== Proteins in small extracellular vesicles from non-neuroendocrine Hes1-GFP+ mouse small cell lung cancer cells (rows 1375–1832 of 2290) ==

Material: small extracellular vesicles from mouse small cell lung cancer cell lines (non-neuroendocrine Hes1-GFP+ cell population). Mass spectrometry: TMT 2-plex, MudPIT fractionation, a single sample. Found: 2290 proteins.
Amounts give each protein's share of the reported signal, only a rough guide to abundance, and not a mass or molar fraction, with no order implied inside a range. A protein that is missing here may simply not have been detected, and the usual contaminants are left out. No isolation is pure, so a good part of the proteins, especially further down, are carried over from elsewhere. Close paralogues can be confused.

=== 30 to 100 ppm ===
ATP-binding cassette sub-family F member 1 (Abcf1); BRISC complex subunit Abraxas 2 (Abraxas2); Short-chain specific acyl-CoA dehydrogenase, mitochondrial (Acads); Acetyl-CoA acetyltransferase, mitochondrial (Acat1); Golgi resident protein GCP60 (Acbd3); Actin-related protein 10 (Actr10); Beta-adducin (Add2); All-trans-retinol dehydrogenase [NAD(+)] ADH7 (Adh7); Activity-dependent neuroprotector homeobox protein (Adnp); Protein argonaute-2 (Ago2); Apoptosis-inducing factor 1, mitochondrial (Aifm1); 1,5-anhydro-D-fructose reductase (Akr1e2); CD166 antigen (Alcam); Mitochondrial 10-formyltetrahydrofolate dehydrogenase (Aldh1l2); Aldehyde dehydrogenase, dimeric NADP-preferring (Aldh3a1); Delta-1-pyrroline-5-carboxylate dehydrogenase, mitochondrial (Aldh4a1); Succinate-semialdehyde dehydrogenase, mitochondrial (Aldh5a1); Fructose-bisphosphate aldolase C (Aldoc); Ankyrin repeat domain-containing protein 17 (Ankrd17); Anillin (Anln); Acidic leucine-rich nuclear phosphoprotein 32 family member E (Anp32e); Annexin A8 (Anxa8); AP-3 complex subunit delta-1 (Ap3d1); Brefeldin A-inhibited guanine nucleotide-exchange protein 2 (Arfgef2); Rho guanine nucleotide exchange factor 2 (Arhgef2); Argininosuccinate lyase (Asl); Ubiquitin-like modifier-activating enzyme ATG7 (Atg7); ATP synthase peripheral stalk subunit F6, mitochondrial (Atp5pf); V-type proton ATPase 116 kDa subunit a 1 (Atp6v0a1).
V-type proton ATPase subunit D (Atp6v1d); Pre-mRNA-splicing factor SPF27 (Bcas2); Bcl-2-associated transcription factor 1 (Bclaf1); Myc box-dependent-interacting protein 1 (Bin1); Ribosome biogenesis protein BOP1 (Bop1); eIF5-mimic protein 2 (Bzw1); Complement component 1 Q subcomponent-binding protein, mitochondrial (C1qbp); Cullin-associated NEDD8-dissociated protein 2 (Cand2); Peripheral plasma membrane protein CASK (Cask); Caspase-3 (Casp3); Calpastatin (Cast); Chromobox protein homolog 5 (Cbx5); Coiled-coil and C2 domain-containing protein 1B (Cc2d1b); Coiled-coil domain-containing protein 25 (Ccdc25); Coiled-coil domain-containing protein 6 (Ccdc6); Coiled-coil domain-containing protein 93 (Ccdc93); G2/mitotic-specific cyclin-B1 (Ccnb1); Leukocyte surface antigen CD47 (Cd47); Cell division cycle protein 27 homolog (Cdc27); Pre-mRNA-processing factor 17 (Cdc40); Serine/threonine-protein kinase MRCK beta (Cdc42bpb); Cell division cycle 5-like protein (Cdc5l); Cadherin-6 (Cdh6); Cyclin-dependent kinase 2 (Cdk2); Cyclin-dependent kinase 4 (Cdk4); Cyclin-dependent kinase 6 (Cdk6); Cell surface hyaluronidase (Cemip2); Centrosomal protein of 55 kDa (Cep55); Cerberus (Cer1).
Cholesin (Chlsn); Charged multivesicular body protein 4b (Chmp4b); Citron Rho-interacting kinase (Cit); Claudin-6 (Cldn6); N-acylneuraminate cytidylyltransferase (Cmas); CCR4-NOT transcription complex subunit 2 (Cnot2); Cochlin (Coch); Conserved oligomeric Golgi complex subunit 6 (Cog6); Conserved oligomeric Golgi complex subunit 8 (Cog8); COMM domain-containing protein 3 (Commd3); Cleavage and polyadenylation specificity factor subunit 2 (Cpsf2); Cleavage and polyadenylation specificity factor subunit 7 (Cpsf7); Peroxisomal carnitine O-octanoyltransferase (Crot); Cartilage acidic protein 1 (Crtac1); Cleavage stimulation factor subunit 1 (Cstf1); Cleavage stimulation factor subunit 2 (Cstf2); C-terminal-binding protein 1 (Ctbp1); Cytoplasmic FMR1-interacting protein 2 (Cyfip2); Cytohesin-2 (Cyth2); Lipoamide acyltransferase component of branched-chain alpha-keto acid dehydrogenase complex, mitochondrial (Dbt); m7GpppX diphosphatase (Dcps); ATP-dependent RNA helicase DDX18 (Ddx18); ATP-dependent RNA helicase DHX30 (Dhx30); ATP-dependent DNA/RNA helicase DHX36 (Dhx36); Protein diaphanous homolog 1 (Diaph1); Disco-interacting protein 2 homolog A (Dip2a); Disks large homolog 1 (Dlg1); DnaJ homolog subfamily C member 5 (Dnajc5); DNA (cytosine-5)-methyltransferase 3A (Dnmt3a).
Desmoglein-2 (Dsg2); Cytoplasmic dynein 1 light intermediate chain 2 (Dync1li2); Dual specificity tyrosine-phosphorylation-regulated kinase 1A (Dyrk1a); Probable rRNA-processing protein EBP2 (Ebna1bp2); Early endosome antigen 1 (Eea1); EGF-containing fibulin-like extracellular matrix protein 2 (Efemp2); Eukaryotic translation initiation factor 1A (Eif1a); Translation initiation factor eIF2B subunit delta (Eif2b4); Translation initiation factor eIF2B subunit epsilon (Eif2b5); Eukaryotic translation initiation factor 3 subunit J-B (Eif3j2); Eukaryotic translation initiation factor 6 (Eif6); Zinc phosphodiesterase ELAC protein 2 (Elac2); Elongator complex protein 4 (Elp4); Elongator complex protein 6 (Elp6); Echinoderm microtubule-associated protein-like 3 (Eml3); Autotaxin (Enpp2); Epiplakin (Eppk1); Enhancer of rudimentary homolog (Erh); Epithelial splicing regulatory protein 1 (Esrp1); Ethanolamine kinase 1 (Etnk1); Exocyst complex component 2 (Exoc2); Exocyst complex component 5 (Exoc5); Exosome complex component RRP4 (Exosc2); Exosome complex component MTR3 (Exosc6); Exosome complex exonuclease RRP42 (Exosc7); Exosome complex component RRP45 (Exosc9); Protein phosphatase EYA3 (Eya3); FAS-associated factor 1 (Faf1); Protein FAM98A (Fam98a).
Fibroleukin (Fgl2); Flotillin-1 (Flot1); Formin-like protein 3 (Fmnl3); Fragile X messenger ribonucleoprotein 1 (Fmr1); Protein farnesyltransferase/geranylgeranyltransferase type-1 subunit alpha (Fnta); Alpha-ketoglutarate-dependent dioxygenase FTO (Fto); RNA-binding protein FXR2 (Fxr2); Ras GTPase-activating protein-binding protein 2 (G3bp2); Lysosomal alpha-glucosidase (Gaa); Galactocerebrosidase (Galc); H/ACA ribonucleoprotein complex subunit 1 (Gar1); Lysosomal acid glucosylceramidase (Gba1); ATPase GET3 (Get3); Glucose-induced degradation protein 8 homolog (Gid8); DNA replication complex GINS protein PSF1 (Gins1); Guanine nucleotide-binding protein G(i) subunit alpha-2 (Gnai2); Bifunctional UDP-N-acetylglucosamine 2-epimerase/N-acetylmannosamine kinase (Gne); Guanine nucleotide-binding protein-like 3 (Gnl3); Golgi phosphoprotein 3 (Golph3); Glypican-6 (Gpc6); G-protein coupled receptor family C group 5 member B (Gprc5b); Beta-adrenergic receptor kinase 1 (Grk2); Genetic suppressor element 1 (Gse1); Glycogen synthase kinase-3 beta (Gsk3b); Eukaryotic peptide chain release factor GTP-binding subunit ERF3A (Gspt1); Glutathione S-transferase Mu 1 (Gstm1); Glutathione S-transferase Mu 5 (Gstm5); GTP-binding protein 1 (Gtpbp1); Hepatoma-derived growth factor-related protein 2 (Hdgfl2).
HEAT repeat-containing protein 5B (Heatr5b); Huntingtin-interacting protein 1 (Hip1); Heterogeneous nuclear ribonucleoprotein D-like (Hnrnpdl); Heterogeneous nuclear ribonucleoprotein L-like (Hnrnpll); Protein Hook homolog 1 (Hook1); Hippocalcin-like protein 1 (Hpcal1); Heat shock 70 kDa protein 1B (Hspa1b); 17S U2 SnRNP complex component HTATSF1 (Htatsf1); Isopentenyl-diphosphate Delta-isomerase 1 (Idi1); Interferon-related developmental regulator 1 (Ifrd1); Insulin-like growth factor-binding protein 3 (Igfbp3); Integrator complex subunit 11 (Ints11); Integrator complex subunit 13 (IntS13); Integral membrane protein 2C (Itm2c); Protein jagged-2 (Jag2); E3 ubiquitin-protein ligase KCMF1 (Kcmf1); BTB/POZ domain-containing adapter for CUL3-mediated RhoA degradation protein 3 (Kctd10); Kinesin-like protein KIF15 (Kif15); Kinesin-like protein KIF23 (Kif23); Chromosome-associated kinesin KIF4 (Kif4); Importin subunit alpha-7 (Kpna6); Lysosome-associated membrane glycoprotein 1 (Lamp1); Leucine-rich repeat LGI family member 2 (Lgi2); LHFPL tetraspan subfamily member 2 protein (Lhfpl2); Lon protease homolog, mitochondrial (Lonp1); Low-density lipoprotein receptor-related protein 12 (Lrp12); U6 snRNA-associated Sm-like protein LSm2 (Lsm2); Acyl-protein thioesterase 1 (Lypla1); Acyl-protein thioesterase 2 (Lypla2).
Mitogen-activated protein kinase 13 (Mapk13); Microtubule-associated protein RP/EB family member 2 (Mapre2); Methionine adenosyltransferase 2 subunit beta (Mat2b); Methylcrotonoyl-CoA carboxylase beta chain, mitochondrial (Mccc2); Mediator of RNA polymerase II transcription subunit 1 (Med1); Mediator of RNA polymerase II transcription subunit 16 (Med16); Mediator of RNA polymerase II transcription subunit 17 (Med17); Mediator of RNA polymerase II transcription subunit 28 (Med28); 7SK snRNA methylphosphate capping enzyme (Mepce); Hepatocyte growth factor receptor (Met); eEF1A lysine and N-terminal methyltransferase (Mettl13); Beta-1,3-N-acetylglucosaminyltransferase manic fringe (Mfng); Sodium-dependent lysophosphatidylcholine symporter 1 (Mfsd2a); [F-actin]-monooxygenase MICAL1 (Mical1); Probable E3 ubiquitin-protein ligase MID2 (Mid2); Misshapen-like kinase 1 (Mink1); Muskelin (Mkln1); 3-mercaptopyruvate sulfurtransferase (Mpst); Large ribosomal subunit protein uL24m (Mrpl24); Small ribosomal subunit protein mS22 (Mrps22); Metastasis-associated protein MTA3 (Mta3); Phosphatidylinositol-3,5-bisphosphate 3-phosphatase MTMR2 (Mtmr2); Myotubularin-related protein 9 (Mtmr9); Serine/threonine-protein kinase mTOR (Mtor); E3 ubiquitin-protein ligase MYCBP2 (Mycbp2); Unconventional myosin-Ib (Myo1b); Unconventional myosin-Va (Myo5a); Myoferlin (Myof); N-alpha-acetyltransferase 50 (Naa50).
Alpha-soluble NSF attachment protein (Napa); Neurocan core protein (Ncan); Condensin-2 complex subunit D3 (Ncapd3); Condensin-2 complex subunit G2 (Ncapg2); Protein NDRG1 (Ndrg1); NADH-ubiquinone oxidoreductase 75 kDa subunit, mitochondrial (Ndufs1); Neurofilament medium polypeptide (Nefm); Neuralized-like protein 4 (Neurl4); Beta-nerve growth factor (Ngf); NHL repeat-containing protein 2 (Nhlrc2); H/ACA ribonucleoprotein complex subunit 2 (Nhp2); NmrA-like family domain-containing protein 1 (Nmral1); Nucleolar protein 56 (Nop56); Neuropilin-1 (Nrp1); Neuropilin-2 (Nrp2); N-terminal Xaa-Pro-Lys N-methyltransferase 1 (Ntmt1); Netrin-1 (Ntn1); Tudor-interacting repair regulator protein (Nudt16l1); Nucleoporin NUP188 (Nup188); Nucleoporin Nup37 (Nup37); Ornithine aminotransferase, mitochondrial (Oat); 2-oxoglutarate dehydrogenase complex component E1 (Ogdh); Prolyl 3-hydroxylase OGFOD1 (Ogfod1); Opioid growth factor receptor (Ogfr); Dynamin-like GTPase OPA1, mitochondrial (Opa1); Oxysterol-binding protein-related protein 9 (Osbpl9); Serine/threonine-protein kinase OSR1 (Oxsr1); Polyadenylate-binding protein 2 (Pabpn1); Peptidyl-glycine alpha-amidating monooxygenase (Pam).
Papilin (Papln); Poly(A)-specific ribonuclease PARN (Parn); Lymphokine-activated killer T-cell-originated protein kinase (Pbk); Propionyl-CoA carboxylase beta chain, mitochondrial (Pccb); Pericentriolar material 1 protein (Pcm1); Programmed cell death protein 10 (Pdcd10); Phosducin-like protein 3 (Pdcl3); 2',5'-phosphodiesterase 12 (Pde12); Pyruvate dehydrogenase protein X component, mitochondrial (Pdhx); Sister chromatid cohesion protein PDS5 homolog A (Pds5a); Pescadillo homolog (Pes1); Prefoldin subunit 5 (Pfdn5); ATP-dependent 6-phosphofructokinase, liver type (Pfkl); Serine/threonine-protein kinase PLK1 (Plk1); Phospholipid scramblase 1 (Plscr1); Plexin-A1 (Plxna1); DNA polymerase beta (Polb); DNA polymerase delta catalytic subunit (Pold1); DNA-directed RNA polymerases I and III subunit RPAC1 (Polr1c); Peptidyl-prolyl cis-trans isomerase G (Ppig); Peptidyl-prolyl cis-trans isomerase H (Ppih); Inositol hexakisphosphate and diphosphoinositol-pentakisphosphate kinase 2 (Ppip5k2); Protein phosphatase 1G (Ppm1g); Serine/threonine-protein phosphatase 4 catalytic subunit (Ppp4c); Serine/threonine-protein phosphatase 5 (Ppp5c); Prolyl endopeptidase-like (Prepl); 5'-AMP-activated protein kinase catalytic subunit alpha-1 (Prkaa1); Protein arginine N-methyltransferase 3 (Prmt3); U4/U6 small nuclear ribonucleoprotein Prp31 (Prpf31).
Phosphoribosyl pyrophosphate synthase-associated protein 1 (Prpsap1); Phosphoribosyl pyrophosphate synthase-associated protein 2 (Prpsap2); Proteasome subunit alpha type-2 (Psma2); 26S proteasome non-ATPase regulatory subunit 8 (Psmd8); Serine/threonine-protein phosphatase 2A activator (Ptpa); Receptor-type tyrosine-protein phosphatase U (Ptpru); Poly(U)-binding-splicing factor PUF60 (Puf60); Pumilio homolog 2 (Pum2); Pumilio homolog 3 (Pum3); tRNA pseudouridine synthase Pus10 (Pus10); Queuine tRNA-ribosyltransferase catalytic subunit 1 (Qtrt1); Ras-related protein Rab-5C (Rab5c); Rab GTPase-binding effector protein 1 (Rabep1); Geranylgeranyl transferase type-2 subunit beta (Rabggtb); UV excision repair protein RAD23 homolog B (Rad23b); Ran-specific GTPase-activating protein (Ranbp1); Histone-binding protein RBBP7 (Rbbp7); RNA-binding protein 8A (Rbm8a); Recombining binding protein suppressor of hairless (Rbpj); REST corepressor 1 (Rcor1); Replication factor C subunit 4 (Rfc4); Ribonuclease inhibitor (Rnh1); Protein XRP2 (Rp2); Ribonuclease P protein subunit p30 (Rpp30); Ras-related GTP-binding protein B (Rragb); Ribosome biogenesis regulatory protein homolog (Rrs1); Protein RUFY3 (Rufy3); Histone deacetylase complex subunit SAP18 (Sap18); U4/U6.U5 tri-snRNP-associated protein 1 (Sart1).
Ribosome maturation protein SBDS (Sbds); Lysosome membrane protein 2 (Scarb2); Sec1 family domain-containing protein 1 (Scfd1); Protein SEC13 homolog (Sec13); Protein transport protein Sec24A (Sec24a); Nucleoporin SEH1 (Seh1l); Semaphorin-4C (Sema4c); Semaphorin-5A (Sema5a); Selenide, water dikinase 1 (Sephs1); O-phosphoseryl-tRNA(Sec) selenium transferase (Sepsecs); Septin-5 (Septin5); Actin-histidine N-methyltransferase (Setd3); Endophilin-B1 (Sh3glb1); Sodium-coupled neutral amino acid symporter 1 (Slc38a1); Choline transporter-like protein 1 (Slc44a1); Slit homolog 2 protein (Slit2); Structural maintenance of chromosomes protein 6 (Smc6); Beta-2-syntrophin (Sntb2); SNW domain-containing protein 1 (Snw1); Sorting nexin-1 (Snx1); Sorting nexin-30 (Snx30); Superoxide dismutase [Mn], mitochondrial (Sod2); VPS10 domain-containing receptor SorCS2 (Sorcs2); Kunitz-type protease inhibitor 2 (Spint2); Signal peptide peptidase-like 2A (Sppl2a); Serine/arginine-rich splicing factor 4 (Srsf4); Serine/arginine-rich splicing factor 5 (Srsf5); Serine/arginine-rich splicing factor 7 (Srsf7); Serine/threonine-protein kinase 24 (Stk24).
Serine/threonine-protein kinase 38 (Stk38); CST complex subunit STN1 (Stn1); Spermatid perinuclear RNA-binding protein (Strbp); Striatin-4 (Strn4); Protein SGT1 homolog (Sugt1); Symplekin (Sympk); Nesprin-2 (Syne2); Synaptotagmin-7 (Syt7); Transgelin-2 (Tagln2); Serine/threonine-protein kinase TAO1 (Taok1); Tubulin-specific chaperone A (Tbca); Tuftelin-interacting protein 11 (Tfip11); tRNA (32-2'-O)-methyltransferase regulator THADA (Thada); THO complex subunit 1 (Thoc1); THO complex subunit 5 homolog (Thoc5); THO complex subunit 6 homolog (Thoc6); Thrombospondin type-1 domain-containing protein 4 (Thsd4); Nucleolysin TIAR (Tial1); Tight junction protein 1 (Tjp1); Triokinase/FMN cyclase (Tkfc); Transducin-like enhancer protein 3 (Tle3); Transmembrane protein 132A (Tmem132a); Traf2 and NCK-interacting protein kinase (Tnik); Toll-interacting protein (Tollip); TOM1-like protein 1 (Tom1l1); Mitochondrial import receptor subunit TOM34 (Tomm34); Torsin-2A (Tor2a); Transformer-2 protein homolog beta (Tra2b); E3 ubiquitin/ISG15 ligase TRIM25 (Trim25).
Cdc42-interacting protein 4 (Trip10); Pre-rRNA-processing protein TSR1 homolog (Tsr1); U5 small nuclear ribonucleoprotein TSSC4 (Tssc4); Tubulin beta-6 chain (Tubb6); Gamma-tubulin complex component 4 (Tubgcp4); Thioredoxin domain-containing protein 5 (Txndc5); Thioredoxin-like protein 1 (Txnl1); U2 snRNP-associated SURP motif-containing protein (U2surp); UDP-N-acetylhexosamine pyrophosphorylase (Uap1); Ubiquitin-conjugating enzyme E2 C (Ube2c); Ubiquitin-conjugating enzyme E2 N (Ube2n); E3 ubiquitin-protein ligase UBR2 (Ubr2); Ubiquitin carboxyl-terminal hydrolase isozyme L5 (Uchl5); Ubiquitin carboxyl-terminal hydrolase 34 (Usp34); Ubiquitin carboxyl-terminal hydrolase 4 (Usp4); Ubiquitin carboxyl-terminal hydrolase 48 (Usp48); UDP-glucuronic acid decarboxylase 1 (Uxs1); Vascular cell adhesion protein 1 (Vcam1); Pantetheinase (Vnn1); Vacuolar protein sorting-associated protein 11 homolog (Vps11); Vacuolar protein sorting-associated protein 18 homolog (Vps18); Vacuolar protein sorting-associated protein 29 (Vps29); Vacuolar protein sorting-associated protein 33B (Vps33b); Vacuolar protein sorting-associated protein 45 (Vps45); Vacuolar protein sorting-associated protein 4A (Vps4a); Serine/threonine-protein kinase VRK1 (Vrk1); Vacuolar protein sorting-associated protein VTA1 homolog (Vta1); WASH complex subunit 4 (Washc4); WASH complex subunit 5 (Washc5).
Ribosome biogenesis protein WDR12 (Wdr12); WD repeat-containing protein 18 (Wdr18); WD repeat-containing protein 70 (Wdr70); Sialate:O-sulfotransferase 1 (Wscd1); NEDD4-like E3 ubiquitin-protein ligase WWP2 (Wwp2); Pre-mRNA-splicing factor SYF1 (Xab2); X-ray repair cross-complementing protein 5 (Xrcc5); Synaptobrevin homolog YKT6 (Ykt6); Zinc finger MYM-type protein 2 (Zmym2).

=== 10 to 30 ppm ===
Activating signal cointegrator 1 complex subunit 1 (Ascc1); V-type proton ATPase subunit d 1 (Atp6v0d1); V-type proton ATPase subunit G 1 (Atp6v1g1); Bystin (Bysl); Macrophage-capping protein (Capg); CUB domain-containing protein 1 (Cdcp1); CLIP-associating protein 1 (Clasp1); Conserved oligomeric Golgi complex subunit 5 (Cog5); Collagen alpha-1(II) chain (Col2a1); Cleavage and polyadenylation specificity factor subunit 6 (Cpsf6); NADH-cytochrome b5 reductase 3 (Cyb5r3); Drebrin (Dbn1); Protein DDI1 homolog 2 (Ddi2).
ATP-dependent RNA helicase DHX8 (Dhx8); Developmentally-regulated GTP-binding protein 2 (Drg2); Ephrin-A5 (Efna5); ELAV-like protein 1 (Elavl1); Elongator complex protein 2 (Elp2); Histone acetyltransferase p300 (Ep300); Epidermal growth factor receptor kinase substrate 8 (Eps8); FK506-binding protein 15 (Fkbp15); Ras GTPase-activating protein-binding protein 1 (G3bp1); GA-binding protein subunit beta-2 (Gabpb2); General transcription factor 3C polypeptide 4 (Gtf3c4); Insulin-like growth factor 1 receptor (Igf1r); Integrator complex subunit 7 (Ints7).
KIF-binding protein (Kifbp); LIM and SH3 domain protein 1 (Lasp1); Lipopolysaccharide-responsive and beige-like anchor protein (Lrba); Epididymis-specific alpha-mannosidase (Man2b2); Methyl-CpG-binding domain protein 3 (Mbd3); Mediator of RNA polymerase II transcription subunit 23 (Med23); Phosphatidylinositol-3-phosphate phosphatase MTMR7 (Mtmr7); Unconventional myosin-IXb (Myo9b); Nicastrin (Ncstn); Protein NEDD1 (Nedd1); Negative elongation factor B (Nelfb); Sialidase-1 (Neu1); 28S rRNA (cytosine-C(5))-methyltransferase (Nop2).
NudC domain-containing protein 1 (Nudcd1); Polyadenylate-binding protein-interacting protein 1 (Paip1); Protein polybromo-1 (Pbrm1); Pyruvate dehydrogenase E1 component subunit beta, mitochondrial (Pdhb); Phosphatidylethanolamine-binding protein 1 (Pebp1); Proline-, glutamic acid- and leucine-rich protein 1 (Pelp1); Phosphatidylinositol 5-phosphate 4-kinase type-2 beta (Pip4k2b); Serine/threonine-protein kinase N2 (Pkn2); Protein phosphatase 1L (Ppm1l); Paraspeckle component 1 (Pspc1); Ral GTPase-activating protein subunit beta (Ralgapb); Splicing factor 45 (Rbm17); Rho-related GTP-binding protein RhoB (Rhob).
Replication protein A 14 kDa subunit (Rpa3); RRP12-like protein (Rrp12); RNA polymerase-associated protein RTF1 homolog (Rtf1); Sorting nexin-27 (Snx27); Sorting nexin-9 (Snx9); Protein SON (Son); Suppressor of tumorigenicity 14 protein homolog (St14); Serine/threonine-protein kinase 4 (Stk4); Serine/threonine-protein kinase TAO2 (Taok2); Transducin beta-like protein 3 (Tbl3); Translationally-controlled tumor protein (Tpt1); Trafficking protein particle complex subunit 9 (Trappc9); Triple functional domain protein (Trio).
tRNA (adenine(58)-N(1))-methyltransferase non-catalytic subunit TRM6 (Trmt6); Tetratricopeptide repeat protein 27 (Ttc27); Vacuolar protein-sorting-associated protein 25 (Vps25); Vacuolar protein sorting-associated protein 37C (Vps37c); WASH complex subunit 2 (Washc2); tRNA (guanine-N(7)-)-methyltransferase non-catalytic subunit WDR4 (Wdr4); CAAX prenyl protease 1 homolog (Zmpste24).